## Tc00.1047053509733.170 (Transitional endoplasmic reticulum ATPase, putative), Trypanosoma cruzi [Q4DWB5]

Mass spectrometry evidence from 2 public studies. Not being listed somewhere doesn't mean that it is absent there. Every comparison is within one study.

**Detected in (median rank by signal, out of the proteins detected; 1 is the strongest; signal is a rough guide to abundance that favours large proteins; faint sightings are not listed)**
• amastigotes	#160 of 4700 (1 study)
• trypomastigotes	#180 of 3400 (1 study)
• epimastigotes	#270 of 7500 (1 study)
• cultured cells	#180 of 1900 (1 study)
• cultured cells	#310 of 1900 (1 study)